Intermembrane phospholipid transport system permease protein MlaE (PA14_57870), Pseudomonas aeruginosa

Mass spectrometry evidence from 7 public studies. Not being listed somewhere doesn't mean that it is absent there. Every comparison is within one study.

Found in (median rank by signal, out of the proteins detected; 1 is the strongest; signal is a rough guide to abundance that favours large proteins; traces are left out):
pellicle biofilm | rank 700 of 1800 (1 study)
cultured cells | rank 1700 of 2600 (5 studies, 1000 to 2200)

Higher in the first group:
Pseudomonas aeruginosa PA14 liquid cultures | 3 h vs 1 h of growth | 1.9x (n=4)